## Vitis vinifera VIT_07s0031g01190, MICOS complex subunit MIC60

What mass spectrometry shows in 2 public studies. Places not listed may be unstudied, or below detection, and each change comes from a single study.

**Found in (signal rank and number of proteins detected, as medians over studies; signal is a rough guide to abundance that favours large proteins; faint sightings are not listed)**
- leaf petiole (Vitis vinifera with Grapevine red blotch virus) | rank 880 of 4000 (1 study)
- berry skin (Vitis vinifera with Vitis labrusca) | rank 430 of 820 (1 study)
- leaf petiole | rank 1000 of 3900 (1 study)
- leaf (Vitis vinifera with Grapevine red blotch virus) | rank 980 of 3000 (1 study)
- leaf | rank 970 of 2900 (1 study)
- berry skin (Vitis vinifera with Vitis berlandieri with Vitis riparia) | rank 590 of 1000 (1 study)
- berry skin | rank 620 of 1000 (1 study)
- young leaf | rank 1200 of 2400 (1 study)
- young leaf (Vitis vinifera with Grapevine red blotch virus) | rank 1300 of 2400 (1 study)